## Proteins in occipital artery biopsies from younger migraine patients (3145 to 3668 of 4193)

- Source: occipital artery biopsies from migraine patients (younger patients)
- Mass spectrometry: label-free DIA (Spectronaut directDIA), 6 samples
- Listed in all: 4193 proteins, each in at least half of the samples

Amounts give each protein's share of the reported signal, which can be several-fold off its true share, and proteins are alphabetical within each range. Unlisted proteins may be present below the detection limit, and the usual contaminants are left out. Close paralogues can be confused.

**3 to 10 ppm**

| gene name | protein name |
| --- | --- |
| A0A0A0MTG1 | Valine--tRNA ligase |
| A0A1W2PNH8 | GPI ethanolamine phosphate transferase 1 |
| A0A494BZW8 | Long-chain-fatty-acid--CoA ligase |
| A0A804HHW7 | Tubulin-specific chaperone D |
| A0A8Q3SI46 | Adenosine deaminase |
| AASDHPPT | L-aminoadipate-semialdehyde dehydrogenase-phosphopantetheinyl transferase |
| ABCA6 | ATP-binding cassette sub-family A member 6 |
| ABHD17B | Alpha/beta hydrolase domain-containing protein 17B |
| ABR | Active breakpoint cluster region-related protein |
| ACBD3 | Golgi resident protein GCP60 |
| ADCK1 | AarF domain-containing protein kinase 1 |
| ADSS1 | Adenylosuccinate synthetase isozyme 1 |
| ADSS2 | Adenylosuccinate synthetase isozyme 2 |
| AGFG1 | Arf-GAP domain and FG repeat-containing protein 1 |
| AKT2 | RAC-beta serine/threonine-protein kinase |
| ANGPT1 | Angiopoietin-1 |
| ANKRD2 | Ankyrin repeat domain-containing protein 2 |
| ARAF | Serine/threonine-protein kinase A-Raf |
| ARF5 | ADP-ribosylation factor 5 |
| ARFGEF1 | Brefeldin A-inhibited guanine nucleotide-exchange protein 1 |
| ARHGAP4 | Rho GTPase-activating protein 4 |
| ARHGAP45 | Rho GTPase-activating protein 45 |
| ARHGEF10L | Rho guanine nucleotide exchange factor 10-like protein |
| ARMC10 | Armadillo repeat-containing protein 10 |
| ARRB1 | Beta-arrestin-1 |
| ARVCF | Splicing regulator ARVCF |
| ASCC3 | Activating signal cointegrator 1 complex subunit 3 |
| ATP11A | Phospholipid-transporting ATPase IH |
| ATP13A1 | Endoplasmic reticulum transmembrane helix translocase |
| ATP2B1 | Plasma membrane calcium-transporting ATPase 1 |
| ATXN10 | Ataxin-10 |
| BIN3 | Bridging integrator 3 |
| BRCC3 | Lys-63-specific deubiquitinase BRCC36 |
| BRWD1 | Bromodomain and WD repeat-containing protein 1 |
| BUB3 | Mitotic checkpoint protein BUB3 |
| C11orf54 | Ester hydrolase C11orf54 |
| C1orf198 | Uncharacterized protein C1orf198 |
| C1S | Complement C1s subcomponent |
| C2CD2L | Phospholipid transfer protein C2CD2L |
| C6 | Complement component C6 |
| C6orf136 | Uncharacterized protein C6orf136 |
| C8G | Complement component C8 gamma chain |
| CACNA1S | Voltage-dependent L-type calcium channel subunit alpha-1S |
| CADM4 | Cell adhesion molecule 4 |
| CAND2 | Cullin-associated NEDD8-dissociated protein 2 |
| CARM1 | Histone-arginine methyltransferase CARM1 |
| CASP6 | Caspase-6 |
| CCDC22 | Coiled-coil domain-containing protein 22 |
| CCDC6 | Coiled-coil domain-containing protein 6 |
| CD14 | Monocyte differentiation antigen CD14 |
| CD93 | Complement component C1q receptor |
| CDK6 | Cyclin-dependent kinase 6 |
| CEMIP2 | Cell surface hyaluronidase CEMIP2 |
| CHRDL1 | Chordin-like protein 1 |
| CLASP1 | CLIP-associating protein 1 |
| CLASP2 | CLIP-associating protein 2 |
| CMC1 | COX assembly mitochondrial protein homolog |
| CMPK2 | UMP-CMP kinase 2, mitochondrial |
| CNNM3 | Metal transporter CNNM3 |
| CNTNAP1 | Contactin-associated protein 1 |
| COMMD9 | COMM domain-containing protein 9 |
| COPS8 | COP9 signalosome complex subunit 8 |
| COX15 | Heme A synthase COX15 |
| CPD | Carboxypeptidase D |
| CPM | Carboxypeptidase M |
| CPT1B | Carnitine O-palmitoyltransferase 1, muscle isoform |
| CPVL | Probable serine carboxypeptidase CPVL |
| CRLF3 | Cytokine receptor-like factor 3 |
| CRYZL1 | Quinone oxidoreductase-like protein 1 |
| CTDSPL | CTD small phosphatase-like protein |
| CUL4A | Cullin-4A |
| CUTA | Protein CutA |
| CYB5R2 | NADH-cytochrome b5 reductase 2 |
| CYP2U1 | Cytochrome P450 2U1 |
| CYP4F3 | Cytochrome P450 4F3 |
| DAPP1 | Dual adapter for phosphotyrosine and 3-phosphotyrosine and 3-phosphoinositide |
| DCLK1 | Serine/threonine-protein kinase DCLK1 |
| DDI2 | Protein DDI1 homolog 2 |
| DENND3 | DENN domain-containing protein 3 |
| DGKE | Diacylglycerol kinase epsilon |
| DMPK | Myotonin-protein kinase |
| DOCK1 | Dedicator of cytokinesis protein 1 |
| DPYD | Dihydropyrimidine dehydrogenase [NADP(+)] |
| DTD1 | D-aminoacyl-tRNA deacylase 1 |
| DUSP15 | Dual specificity protein phosphatase 15 |
| EDNRA | Endothelin-1 receptor |
| EEF1E1 | Eukaryotic translation elongation factor 1 epsilon-1 |
| EHBP1 | EH domain-binding protein 1 |
| EIF2B3 | Translation initiation factor eIF2B subunit gamma |
| EIF3H | Eukaryotic translation initiation factor 3 subunit H |
| EIF3J | Eukaryotic translation initiation factor 3 subunit J |
| EIF4H | Eukaryotic translation initiation factor 4H |
| ELAC2 | Zinc phosphodiesterase ELAC protein 2 |
| EML1 | Echinoderm microtubule-associated protein-like 1 |
| EPN2 | Epsin-2 |
| EXOC5 | Exocyst complex component 5 |
| EXOC8 | Exocyst complex component 8 |
| EXTL2 | Exostosin-like 2 |
| FAM240C | Protein FAM240C |
| FAP | Prolyl endopeptidase FAP |
| FAT1 | Protocadherin Fat 1 |
| FBXO2 | F-box only protein 2 |
| FCHO2 | F-BAR domain only protein 2 |
| FGFR1 | Fibroblast growth factor receptor 1 |
| FHIT | Bis(5'-adenosyl)-triphosphatase |
| FKBP8 | Peptidyl-prolyl cis-trans isomerase FKBP8 |
| FRK | Tyrosine-protein kinase FRK |
| GBP1 | Guanylate-binding protein 1 |
| GDAP1 | Ganglioside-induced differentiation-associated protein 1 |
| GFPT1 | Glutamine--fructose-6-phosphate aminotransferase [isomerizing] 1 |
| GGH | Gamma-glutamyl hydrolase |
| GHDC | GH3 domain-containing protein |
| GIPC3 | PDZ domain-containing protein GIPC3 |
| GLRX3 | Glutaredoxin-3 |
| GOLGA3 | Golgin subfamily A member 3 |
| GPD1 | Glycerol-3-phosphate dehydrogenase [NAD(+)], cytoplasmic |
| GRAP2 | GRB2-related adapter protein 2 |
| GSK3B | Glycogen synthase kinase-3 beta |
| GTPBP2 | GTP-binding protein 2 |
| H0YIV9 | Glu-AdT subunit C |
| HAAO | 3-hydroxyanthranilate 3,4-dioxygenase |
| HECTD1 | E3 ubiquitin-protein ligase HECTD1 |
| HLA-DQB1 | HLA class II histocompatibility antigen, DQ beta 1 chain |
| HMCN1 | Hemicentin-1 |
| HNRNPAB | Heterogeneous nuclear ribonucleoprotein A/B |
| HNRNPDL | Heterogeneous nuclear ribonucleoprotein D-like |
| HNRNPH2 | Heterogeneous nuclear ribonucleoprotein H2 |
| HSPB7 | Heat shock protein beta-7 |
| IDI1 | Isopentenyl-diphosphate Delta-isomerase 1 |
| IGFALS | Insulin-like growth factor-binding protein complex acid labile subunit |
| IGHV3-72 | Immunoglobulin heavy variable 3-72 |
| IGSF1 | Immunoglobulin superfamily member 1 |
| INA | Alpha-internexin |
| INSR | Insulin receptor |
| IQSEC2 | IQ motif and SEC7 domain-containing protein 2 |
| IRGQ | Immunity-related GTPase family Q protein |
| ITGA11 | Integrin alpha-11 |
| ITGAL | Integrin alpha-L |
| ITIH3 | Inter-alpha-trypsin inhibitor heavy chain H3 |
| JAK1 | Tyrosine-protein kinase JAK1 |
| JUP | Junction plakoglobin |
| KIF13A | Kinesin-like protein KIF13A |
| KLHL42 | Kelch-like protein 42 |
| KRT7 | Keratin, type II cytoskeletal 7 |
| LANCL2 | LanC-like protein 2 |
| LCP2 | Lymphocyte cytosolic protein 2 |
| LGALS8 | Galectin-8 |
| LHPP | Phospholysine phosphohistidine inorganic pyrophosphate phosphatase |
| LIN7A | Protein lin-7 homolog A |
| LONP2 | Lon protease homolog 2, peroxisomal |
| LRRC25 | Leucine-rich repeat-containing protein 25 |
| LRRC47 | Leucine-rich repeat-containing protein 47 |
| LYPLA2 | Acyl-protein thioesterase 2 |
| MAN1A1 | Mannosyl-oligosaccharide 1,2-alpha-mannosidase IA |
| MEST | Mesoderm-specific transcript homolog protein |
| METAP2 | Methionine aminopeptidase 2 |
| METRN | Meteorin |
| METTL17 | Ribosome assembly protein METTL17, mitochondrial |
| MFAP2 | Microfibrillar-associated protein 2 |
| MGAT2 | Alpha-1,6-mannosyl-glycoprotein 2-beta-N-acetylglucosaminyltransferase |
| MGME1 | Mitochondrial genome maintenance exonuclease 1 |
| MGST1 | Microsomal glutathione S-transferase 1 |
| MMP19 | Matrix metalloproteinase-19 |
| MMRN2 | Multimerin-2 |
| MOB3C | MOB kinase activator 3C |
| MPRIP | Myosin phosphatase Rho-interacting protein |
| MRC1 | Macrophage mannose receptor 1 |
| MRI1 | Methylthioribose-1-phosphate isomerase |
| MRM3 | rRNA methyltransferase 3, mitochondrial |
| MROH1 | Maestro heat-like repeat-containing protein family member 1 |
| MRPL40 | Large ribosomal subunit protein mL40 |
| MRPL52 | Large ribosomal subunit protein mL52 |
| MRPL57 | Large ribosomal subunit protein mL63 |
| MRPS33 | Small ribosomal subunit protein mS33 |
| MTHFD2L | Bifunctional methylenetetrahydrofolate dehydrogenase/cyclohydrolase 2, mitochondrial |
| MTHFS | 5-formyltetrahydrofolate cyclo-ligase |
| MTIF3 | Translation initiation factor IF-3, mitochondrial |
| MTMR12 | Myotubularin-related protein 12 |
| MYL1 | Myosin light chain 1/3, skeletal muscle isoform |
| MYOZ1 | Myozenin-1 |
| NADSYN1 | Glutamine-dependent NAD(+) synthetase |
| NCAM2 | Neural cell adhesion molecule 2 |
| NDUFAF6 | NADH dehydrogenase (ubiquinone) complex I, assembly factor 6 |
| NEFH | Neurofilament heavy polypeptide |
| NF1 | Neurofibromin |
| NPLOC4 | Nuclear protein localization protein 4 homolog |
| NSUN2 | RNA cytosine C(5)-methyltransferase NSUN2 |
| NSUN4 | 5-cytosine rRNA methyltransferase NSUN4 |
| NUDT16 | U8 snoRNA-decapping enzyme |
| NUDT5 | ADP-sugar pyrophosphatase |
| NUMA1 | Nuclear mitotic apparatus protein 1 |
| NUP205 | Nuclear pore complex protein Nup205 |
| OBSCN | Obscurin |
| OMA1 | Metalloendopeptidase OMA1, mitochondrial |
| OS9 | Protein OS-9 |
| OSBPL9 | Oxysterol-binding protein-related protein 9 |
| OTOF | Otoferlin |
| PAM | Peptidyl-glycine alpha-amidating monooxygenase |
| PCID2 | PCI domain-containing protein 2 |
| PCSK1N | ProSAAS |
| PDCD4 | Programmed cell death protein 4 |
| PDE3A | cGMP-inhibited 3',5'-cyclic phosphodiesterase 3A |
| PDLIM3 | PDZ and LIM domain protein 3 |
| PDXP | Chronophin |
| PELO | Protein pelota homolog |
| PGM3 | Phosphoacetylglucosamine mutase |
| PHKA1 | Phosphorylase b kinase regulatory subunit alpha, skeletal muscle isoform |
| PHYH | Phytanoyl-CoA dioxygenase, peroxisomal |
| PIK3C3 | Phosphatidylinositol 3-kinase catalytic subunit type 3 |
| PIK3R1 | Phosphatidylinositol 3-kinase regulatory subunit alpha |
| PIP4K2C | Phosphatidylinositol 5-phosphate 4-kinase type-2 gamma |
| PITPNA | Phosphatidylinositol transfer protein alpha isoform |
| PLAA | Phospholipase A-2-activating protein |
| PLAT | Tissue-type plasminogen activator |
| PLCB3 | 1-phosphatidylinositol 4,5-bisphosphate phosphodiesterase beta-3 |
| PLIN1 | Perilipin-1 |
| PLOD2 | Procollagen-lysine,2-oxoglutarate 5-dioxygenase 2 |
| PLXND1 | Plexin-D1 |
| PNKD | Probable thioesterase PNKD |
| POLR2B | DNA-directed RNA polymerase II subunit RPB2 |
| POLRMT | DNA-directed RNA polymerase, mitochondrial |
| PPME1 | Protein phosphatase methylesterase 1 |
| PPP1R3E | Protein phosphatase 1 regulatory subunit 3E |
| PPP5C | Serine/threonine-protein phosphatase 5 |
| PRKRA | Interferon-inducible double-stranded RNA-dependent protein kinase activator A |
| PRMT5 | Protein arginine N-methyltransferase 5 |
| PRODH | Proline dehydrogenase 1, mitochondrial |
| PRPF6 | Pre-mRNA-processing factor 6 |
| PSMD10 | 26S proteasome non-ATPase regulatory subunit 10 |
| PTGR1 | Prostaglandin reductase 1 |
| PTP4A2/PTP4A1 | Protein tyrosine phosphatase type IVA 2 |
| PTPRF | Receptor-type tyrosine-protein phosphatase F |
| PTPRK | Receptor-type tyrosine-protein phosphatase kappa |
| PTPRN | Receptor-type tyrosine-protein phosphatase-like N |
| PYCR2 | Pyrroline-5-carboxylate reductase 2 |
| PYCR3 | Pyrroline-5-carboxylate reductase 3 |
| RAB34 | Ras-related protein Rab-34 |
| RAB3A | Ras-related protein Rab-3A |
| RALGAPA1 | Ral GTPase-activating protein subunit alpha-1 |
| RALY | RNA-binding protein Raly |
| RASA1 | Ras GTPase-activating protein 1 |
| RBSN | Rabenosyn-5 |
| RHOF | Rho-related GTP-binding protein RhoF |
| RNF123 | E3 ubiquitin-protein ligase RNF123 |
| RPA2 | Replication protein A 32 kDa subunit |
| RPL13A | Large ribosomal subunit protein uL13 |
| RPL19 | Large ribosomal subunit protein eL19 |
| RPL31 | Large ribosomal subunit protein eL31 |
| RPS28 | Small ribosomal subunit protein eS28 |
| RPTOR | Regulatory-associated protein of mTOR |
| RPUSD4 | Pseudouridylate synthase RPUSD4, mitochondrial |
| RRBP1 | Ribosome-binding protein 1 |
| RTCA | RNA 3'-terminal phosphate cyclase |
| S100A16 | Protein S100-A16 |
| SAE1 | SUMO-activating enzyme subunit 1 |
| SCAMP3 | Secretory carrier-associated membrane protein 3 |
| SCAP | Sterol regulatory element-binding protein cleavage-activating protein |
| SCFD1 | Sec1 family domain-containing protein 1 |
| SCRIB | Protein scribble homolog |
| SCYL1 | N-terminal kinase-like protein |
| SCYL2 | SCY1-like protein 2 |
| SDHAF1 | Succinate dehydrogenase assembly factor 1, mitochondrial |
| SDHAF2 | Succinate dehydrogenase assembly factor 2, mitochondrial |
| SERBP1 | SERPINE1 mRNA-binding protein 1 |
| SERPINI1 | Neuroserpin |
| SESTD1 | SEC14 domain and spectrin repeat-containing protein 1 |
| SFT2D2 | Vesicle transport protein SFT2B |
| SFXN2 | Sideroflexin-2 |
| SGCA | Alpha-sarcoglycan |
| SGTB | Small glutamine-rich tetratricopeptide repeat-containing protein beta |
| SH3GLB2 | Endophilin-B2 |
| SHMT1 | Serine hydroxymethyltransferase, cytosolic |
| SIDT2 | SID1 transmembrane family member 2 |
| SLC27A4 | Long-chain fatty acid transport protein 4 |
| SLC2A4 | Solute carrier family 2, facilitated glucose transporter member 4 |
| SLC38A10 | Solute carrier family 38 member 10 |
| SLC40A1 | Ferroportin |
| SMC1A | Structural maintenance of chromosomes protein 1A |
| SNX7 | Sorting nexin-7 |
| SON | Protein SON |
| SORD | Sorbitol dehydrogenase |
| SPHK1 | Sphingosine kinase 1 |
| SQSTM1 | Sequestosome-1 |
| SRP14 | Signal recognition particle 14 kDa protein |
| SRPRA | Signal recognition particle receptor subunit alpha |
| SRPRB | Signal recognition particle receptor subunit beta |
| SSRP1 | FACT complex subunit SSRP1 |
| STAT5A | Signal transducer and activator of transcription 5A |
| STK4 | Serine/threonine-protein kinase 4 |
| STRN | Striatin |
| SULT1A3/SULT1A4 | Sulfotransferase 1A3 |
| SWAP70 | Switch-associated protein 70 |
| SYDE1 | Rho GTPase-activating protein SYDE1 |
| SYK | Tyrosine-protein kinase SYK |
| SYNE2 | Nesprin-2 |
| SYNPO2 | Synaptopodin-2 |
| SYPL2 | Synaptophysin-like protein 2 |
| TAOK1 | Serine/threonine-protein kinase TAO1 |
| TBC1D10B | TBC1 domain family member 10B |
| TBC1D24 | TBC1 domain family member 24 |
| TBC1D4 | TBC1 domain family member 4 |
| TCP11L1 | T-complex protein 11-like protein 1 |
| TFB2M | Dimethyladenosine transferase 2, mitochondrial |
| TGFB2 | Transforming growth factor beta-2 proprotein |
| TH | Tyrosine 3-monooxygenase |
| THBS4 | Thrombospondin-4 |
| TMED3 | Transmembrane emp24 domain-containing protein 3 |
| TMEM106B | Transmembrane protein 106B |
| TMTC1 | Dolichyl-phosphate-mannose--protein mannosyltransferase |
| TNFAIP2 | Tumor necrosis factor alpha-induced protein 2 |
| TNNI1 | Troponin I, slow skeletal muscle |
| TOP2B | DNA topoisomerase 2-beta |
| TPPP3 | Tubulin polymerization-promoting protein family member 3 |
| TRARG1 | Trafficking regulator of GLUT4 1 |
| TRDN | Triadin |
| TRIM28 | Transcription intermediary factor 1-beta |
| TRIM58 | E3 ubiquitin-protein ligase TRIM58 |
| TRIP6 | Thyroid receptor-interacting protein 6 |
| TRMT61B | tRNA (adenine(58)-N(1))-methyltransferase, mitochondrial |
| TRPM4 | Transient receptor potential cation channel subfamily M member 4 |
| TRPV2 | Transient receptor potential cation channel subfamily V member 2 |
| TSPAN32 | Tetraspanin-32 |
| TSPAN33 | Tetraspanin-33 |
| UACA | Uveal autoantigen with coiled-coil domains and ankyrin repeats |
| UBA3 | NEDD8-activating enzyme E1 catalytic subunit |
| UBL4A | Ubiquitin-like protein 4A |
| UCP3 | Putative mitochondrial transporter UCP3 |
| UQCC4 | Ubiquinol-cytochrome c reductase complex assembly factor 4 |
| USP7 | Ubiquitin carboxyl-terminal hydrolase 7 |
| VCPIP1 | Deubiquitinating protein VCPIP1 |
| VIPAS39 | Spermatogenesis-defective protein 39 homolog |
| VIT | Vitrin |
| VPS11 | Vacuolar protein sorting-associated protein 11 homolog |
| VPS16 | Vacuolar protein sorting-associated protein 16 homolog |
| VPS26B | Vacuolar protein sorting-associated protein 26B |
| VPS29 | Vacuolar protein sorting-associated protein 29 |
| VPS33A | Vacuolar protein sorting-associated protein 33A |
| VPS33B | Vacuolar protein sorting-associated protein 33B |
| VPS35L | VPS35 endosomal protein-sorting factor-like |
| VPS4A | Vacuolar protein sorting-associated protein 4A |
| VPS51 | Vacuolar protein sorting-associated protein 51 homolog |
| WDFY1 | WD repeat and FYVE domain-containing protein 1 |
| WDR11 | WD repeat-containing protein 11 |
| WNK1 | Serine/threonine-protein kinase WNK1 |

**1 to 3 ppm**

| gene | protein |
| --- | --- |
| A0A804HHU1 | alpha-1,2-Mannosidase |
| A0A804HKL8 | Adhesion G protein-coupled receptor L3 |
| ABCE1 | ATP-binding cassette sub-family E member 1 |
| ABCF1 | ATP-binding cassette sub-family F member 1 |
| ADAM15 | Disintegrin and metalloproteinase domain-containing protein 15 |
| ADI1 | Acireductone dioxygenase |
| AGTPBP1 | Cytosolic carboxypeptidase 1 |
| AKR1C3 | Aldo-keto reductase family 1 member C3 |
| ALG2 | Alpha-1,3/1,6-mannosyltransferase ALG2 |
| AMPD3 | AMP deaminase 3 |
| ANOS1 | Anosmin-1 |
| APOL2 | Apolipoprotein L2 |
| ARMCX1 | Armadillo repeat-containing X-linked protein 1 |
| ART3 | Ecto-ADP-ribosyltransferase 3 |
| ASAP2 | Arf-GAP with SH3 domain, ANK repeat and PH domain-containing protein 2 |
| ATG7 | Ubiquitin-like modifier-activating enzyme ATG7 |
| ATP6AP2 | Renin receptor |
| ATP6V1C1 | V-type proton ATPase subunit C 1 |
| BAG5 | BAG family molecular chaperone regulator 5 |
| C1GALT1 | Glycoprotein-N-acetylgalactosamine 3-beta-galactosyltransferase 1 |
| CABIN1 | Calcineurin-binding protein cabin-1 |
| CAPRIN1 | Caprin-1 |
| CASP3 | Caspase-3 |
| CDC42EP4 | Cdc42 effector protein 4 |
| CDK5RAP1 | Mitochondrial tRNA methylthiotransferase CDK5RAP1 |
| CERS2 | Ceramide synthase 2 |
| CHMP7 | Charged multivesicular body protein 7 |
| CHPF | Chondroitin sulfate synthase 2 |
| CSRP3 | Cysteine and glycine-rich protein 3 |
| CTNNA3 | Catenin alpha-3 |
| CTPS1 | CTP synthase 1 |
| DCAKD | Dephospho-CoA kinase domain-containing protein |
| DHCR7 | 7-dehydrocholesterol reductase |
| DKK3 | Dickkopf-related protein 3 |
| DNAAF5 | Dynein axonemal assembly factor 5 |
| DOCK9 | Dedicator of cytokinesis protein 9 |
| DOK3 | Docking protein 3 |
| DTNB | Dystrobrevin beta |
| ECSCR | Endothelial cell-specific chemotaxis regulator |
| EDEM3 | ER degradation-enhancing alpha-mannosidase-like protein 3 |
| EFTUD2 | 116 kDa U5 small nuclear ribonucleoprotein component |
| EIF1 | Eukaryotic translation initiation factor 1 |
| EIF4A3 | Eukaryotic initiation factor 4A-III |
| EIF4B | Eukaryotic translation initiation factor 4B |
| EIF4G3 | Eukaryotic translation initiation factor 4 gamma 3 |
| EIF5B | Eukaryotic translation initiation factor 5B |
| ERH | Enhancer of rudimentary homolog |
| ERLIN1 | Erlin-1 |
| F13B | Coagulation factor XIII B chain |
| F3 | Tissue factor |
| FARS2 | Phenylalanine--tRNA ligase, mitochondrial |
| FAT4 | Protocadherin Fat 4 |
| FSTL1 | Follistatin-related protein 1 |
| FYB1 | FYN-binding protein 1 |
| GAK | Cyclin-G-associated kinase |
| GALNT16 | Polypeptide N-acetylgalactosaminyltransferase 16 |
| GAMT | Guanidinoacetate N-methyltransferase |
| GAP43 | Neuromodulin |
| GAR1 | H/ACA ribonucleoprotein complex subunit 1 |
| GIMAP1 | GTPase IMAP family member 1 |
| GLT8D2 | Glycosyltransferase 8 domain-containing protein 2 |
| GMIP | GEM-interacting protein |
| GNA12 | Guanine nucleotide-binding protein subunit alpha-12 |
| GOLM2 | Protein GOLM2 |
| GTPBP1 | GTP-binding protein 1 |
| HACD2 | Very-long-chain (3R)-3-hydroxyacyl-CoA dehydratase 2 |
| HDAC6 | Protein deacetylase HDAC6 |
| HDLBP | Vigilin |
| HEPH | Hephaestin |
| HIGD2A | HIG1 domain family member 2A, mitochondrial |
| HNMT | Histamine N-methyltransferase |
| HNRNPA3 | Heterogeneous nuclear ribonucleoprotein A3 |
| HSD11B1 | 11-beta-hydroxysteroid dehydrogenase 1 |
| IFI35 | Interferon-induced 35 kDa protein |
| INPP4B | Inositol polyphosphate 4-phosphatase type II |
| ITSN2 | Intersectin-2 |
| L3HYPDH | Trans-3-hydroxy-L-proline dehydratase |
| LIPE | Hormone-sensitive lipase |
| LPA | Apolipoprotein(a) |
| LRRC20 | Leucine-rich repeat-containing protein 20 |
| LRRFIP2 | Leucine-rich repeat flightless-interacting protein 2 |
| LSMEM2 | Leucine-rich single-pass membrane protein 2 |
| LY75 | Lymphocyte antigen 75 |
| MAG | Myelin-associated glycoprotein |
| MAGOH/MAGOHB | Protein mago nashi homolog |
| MAN1A2 | Mannosyl-oligosaccharide 1,2-alpha-mannosidase IB |
| MAPT | Microtubule-associated protein |
| MARVELD1 | MARVEL domain-containing protein 1 |
| MCFD2 | Multiple coagulation factor deficiency protein 2 |
| MMS19 | MMS19 nucleotide excision repair protein homolog |
| MRPL51 | Large ribosomal subunit protein mL51 |
| MTERF4 | Transcription termination factor 4, mitochondrial |
| MYBBP1A | Myb-binding protein 1A |
| MYL11 | Myosin regulatory light chain 11 |
| MYL2 | Myosin regulatory light chain 2, ventricular/cardiac muscle isoform |
| MYL6B | Myosin light chain 6B |
| MYOM1 | Myomesin-1 |
| MYOT | Myotilin |
| NAA16 | N-alpha-acetyltransferase 16, NatA auxiliary subunit |
| NDRG3 | Protein NDRG3 |
| NRDC | Nardilysin |
| NUP188 | Nucleoporin NUP188 |
| OGFOD3 | 2-oxoglutarate and iron-dependent oxygenase domain-containing protein 3 |
| PACC1 | Proton-activated chloride channel |
| PCSK6 | Proprotein convertase subtilisin/kexin type 6 |
| PCYT2 | Ethanolamine-phosphate cytidylyltransferase |
| PDGFRA | Platelet-derived growth factor receptor alpha |
| PDS5B | Sister chromatid cohesion protein PDS5 homolog B |
| PET117 | Protein PET117 homolog, mitochondrial |
| PIGG | GPI ethanolamine phosphate transferase 2, catalytic subunit |
| PLCB2 | 1-phosphatidylinositol 4,5-bisphosphate phosphodiesterase beta-2 |
| PLSCR3 | Phospholipid scramblase |
| PMM2 | Phosphomannomutase 2 |
| PPCS | Phosphopantothenate--cysteine ligase |
| PRSS35 | Inactive serine protease 35 |
| PSMB10 | Proteasome subunit beta type-10 |
| PTGES3 | Prostaglandin E synthase 3 |
| PTMS | Parathymosin |
| PTPN9 | Tyrosine-protein phosphatase non-receptor type 9 |
| PYCARD | Apoptosis-associated speck-like protein containing a CARD |
| PYROXD2 | Pyridine nucleotide-disulfide oxidoreductase domain-containing protein 2 |
| RAB8A | Ras-related protein Rab-8A |
| RABGEF1 | Rab5 GDP/GTP exchange factor |
| RABGGTA | Geranylgeranyl transferase type-2 subunit alpha |
| RABGGTB | Geranylgeranyl transferase type-2 subunit beta |
| RASIP1 | Ras-interacting protein 1 |
| RBBP7 | Histone-binding protein RBBP7 |
| RBPJ | Recombining binding protein suppressor of hairless |
| RECQL | ATP-dependent DNA helicase Q1 |
| RHBDF1 | Inactive rhomboid protein 1 |
| RILPL1 | RILP-like protein 1 |
| RIPOR1 | Rho family-interacting cell polarization regulator 1 |
| RNASEL | 2-5A-dependent ribonuclease |
| RNF213 | E3 ubiquitin-protein ligase RNF213 |
| RPL23A | Large ribosomal subunit protein uL23 |
| RPL32 | Large ribosomal subunit protein eL32 |
| RPS7 | Small ribosomal subunit protein eS7 |
| SCARB1 | Scavenger receptor class B member 1 |
| SCN8A | Sodium channel protein type 8 subunit alpha |
| SELENOF | Selenoprotein F |
| SERPINA5 | Plasma serine protease inhibitor |
| SERPINE1 | Plasminogen activator inhibitor 1 |
| SH3PXD2A | SH3 and PX domain-containing protein 2A |
| SHPK | Sedoheptulokinase |
| SLC33A1 | Acetyl-coenzyme A transporter 1 |
| SLC35D3 | Solute carrier family 35 member D3 |
| SLC39A14 | Metal cation symporter ZIP14 |
| SLIT2 | Slit homolog 2 protein |
| SNU13 | NHP2-like protein 1 |
| SPART | Spartin |
| SPTLC2 | Serine palmitoyltransferase 2 |
| SRP68 | Signal recognition particle subunit SRP68 |
| SRP72 | Signal recognition particle subunit SRP72 |
| SRSF5 | Serine/arginine-rich splicing factor 5 |
| STARD7 | StAR-related lipid transfer protein 7, mitochondrial |
| STK38 | Serine/threonine-protein kinase 38 |
| SUMF1 | Formylglycine-generating enzyme |
| TBCE | Tubulin-specific chaperone E |
| THOP1 | Thimet oligopeptidase |
| THSD7A | Thrombospondin type-1 domain-containing protein 7A |
| TMEM161A | Transmembrane protein 161A |
| TMEM223 | Transmembrane protein 223 |
| TNNC2 | Troponin C, skeletal muscle |
| TPP1 | Tripeptidyl-peptidase 1 |
| TPR | Nucleoprotein TPR |
| TRMT5 | tRNA (guanine(37)-N(1))-methyltransferase |
| U2AF2 | Splicing factor U2AF 65 kDa subunit |
| UAP1 | UDP-N-acetylhexosamine pyrophosphorylase |
| UBA5 | Ubiquitin-like modifier-activating enzyme 5 |
| UBA6 | Ubiquitin-like modifier-activating enzyme 6 |
| UBAC1 | Ubiquitin-associated domain-containing protein 1 |
| UBASH3B | Ubiquitin-associated and SH3 domain-containing protein B |
| UBE2J1 | Ubiquitin-conjugating enzyme E2 J1 |
| UBE2O | (E3-independent) E2 ubiquitin-conjugating enzyme |
| UBE4A | Ubiquitin conjugation factor E4 A |
| UBQLN2 | Ubiquilin-2 |
| UXS1 | UDP-glucuronic acid decarboxylase 1 |
| WDFY3 | WD repeat and FYVE domain-containing protein 3 |
| YAP1 | Transcriptional coactivator YAP1 |
| YBX3 | Y-box-binding protein 3 |